Proteins identified in commercial yellow mealworm (Tenebrio molitor) insect meal

Yellow mealworm meal is made by drying and grinding Tenebrio molitor larvae, usually with fat removed. It is sold as a processed animal protein for fish feed. Protein from commercial meals was extracted with two different extraction and solubilization protocols and digested with trypsin. The peptides were identified against the Tenebrio protein sequences available at the time.

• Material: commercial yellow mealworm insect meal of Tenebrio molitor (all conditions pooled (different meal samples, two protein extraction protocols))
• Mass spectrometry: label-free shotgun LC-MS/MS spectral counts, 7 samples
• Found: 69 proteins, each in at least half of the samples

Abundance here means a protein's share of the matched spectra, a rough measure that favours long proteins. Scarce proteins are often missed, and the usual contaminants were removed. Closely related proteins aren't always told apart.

enp-2 (56 kDa early-staged encapsulation-inducing protein): 23%; P56634 (Alpha-amylase): 9.2%; Q7YZB8 (Cockroach allergen-like protein): 7.4%; enp-6 (86 kDa early-staged encapsulation inducing protein): 5.1%; ArgK (arginine kinase): 4%; Q95PI7 (Hexamerin 2): 3.9%; P80683 (Larval cuticle protein A3A): 3.2%; THP12 (12 kDa hemolymph protein): 3%.
LPCP29 (Cuticular protein): 2.7%; ApoLp-III (Apolipophorin-III): 2.6%; LPCP-22 (Larval/pupal cuticle protein H1C): 2.5%; Q7YWD7 (12 kDa hemolymph protein b): 2%; GEV33_003106 (Chemosensory protein CSP9 mRNA): 1.9%; A1XG71 (Putative serine proteinase): 1.5%; Q7YWD6 (12 kDa hemolymph protein c): 1.5%; Q7M4D9 (Cuticle structural protein PCP16.7, post-ecdysial): 1.5%.
Q7YWD5 (12 kDa hemolymph protein d): 1.3%; Q7YZB9 (Chitinase): 1.2%; P80681 (Larval cuticle protein A1A): 1.2%; Q7M478 (Cuticle structural protein PCP9.2, post-ecdysial): 1.2%; Q9TXD9 (Larval cuticle protein F1): 1.2%; Q9TXE4 (TM-E1A=CUTICULAR protein): 1.1%; GEV33_003729 (Odorant-binding protein 14 mRNA): 1.1%; MIP (Melanin-inhibiting protein): 1.1%.
dsp28 (28 kDa desiccation stress protein): 1%; A0A0C5DAQ4 (Chemosensory protein CSP12 mRNA): 1%; P80682 (Larval cuticle protein A2B): 0.88%; P80685 (Pupal cuticle protein G1A): 0.78%; Q27013 (28 kDa desiccation stress protein): 0.69%; PPO (tyrosinase): 0.68%; A0A288EIN5 (Hexamerin 1): 0.61%; Q7YWC9 (13 kDa hemolymph protein d): 0.58%.
A0A076G467 (Superoxide dismutase [Cu-Zn]): 0.53%; A7X812 (Histone H3): 0.43%; Q9GSE6 (beta-glucosidase): 0.4%; P80684 (Pupal cuticle protein C1B): 0.39%; SPN1 (Serpin1): 0.38%; GSTs2 (glutathione transferase): 0.37%; GSTe3 (Glutathione S-transferase epsilon): 0.36%; Q7YWD4 (12 kDa hemolymph protein e): 0.33%.
RpS3 (40S ribosomal protein S3): 0.33%; Q7M4F5 (Cuticle structural protein PCP15.6, post-ecdysial): 0.31%; A0A0D3RLR7 (14-3-3 protein zeta): 0.31%; GSTe12 (Glutathione S-transferase epsilon): 0.3%; GEV33_007769 (Chemosensory protein CSP5 mRNA): 0.29%; GSTd1 (Glutathione S-transferase delta): 0.27%; A0A288EPS5 (Hexamerin 2): 0.24%; GSTs4 (glutathione transferase): 0.24%.
ppo-5 (tyrosinase): 0.21%; LPCP-23 (Cuticle protein LPCP-23): 0.2%; Q7YWD1 (13 kDa hemolymph protein b): 0.19%; A0A0D3RLG3 (14-3-3 protein epsilon): 0.19%; A1XG83 (Putative serine proteinase): 0.18%; Q7YWD0 (13 kDa hemolymph protein c): 0.18%; Q7YWD2 (13 kDa hemolymph protein a): 0.18%; A0A0K1YW91 (Indole-3-acetaldehyde oxidase): 0.17%.
A1XG73 (Putative serine proteinase): 0.17%; YHSP70 (Heat shock protein 70): 0.15%; COX2 (Cytochrome c oxidase subunit 2): 0.12%; GSTe6 (Glutathione S-transferase epsilon): 0.11%; A1XG85 (Putative serine proteinase): 0.11%; A1XG74 (Putative serine proteinase): 0.1%; A0A1Y0AWQ7 (V-type proton ATPase subunit a): 0.098%; A1XG56 (Putative trypsin-like proteinase): 0.07%.
A0A0B5ITV2 (C1 family cathepsin F10): 0.07%; R9YXT2 (Trehalase): 0.07%; A1XG84 (Putative serine proteinase): 0.067%; A0A0K1YW87 (Carboxylic ester hydrolase): 0.065%; A1XG65 (Putative serine proteinase): 0.051%.

The most abundant protein is the 56 kDa early-staged encapsulation-inducing protein. Larval cuticle proteins, the small 12–13 kDa hemolymph proteins, hexamerin storage proteins and apolipophorin-III are also prominent, which fits a meal made from whole larvae. The digestive enzyme alpha-amylase ranks second, consistent with gut tissue being included. Only proteins with a Tenebrio sequence entry could be identified. Values are each protein's share of spectral counts, not absolute amounts. The seven replicates are repeat analyses of five meal samples, some processed with both extraction protocols, not seven independent meals.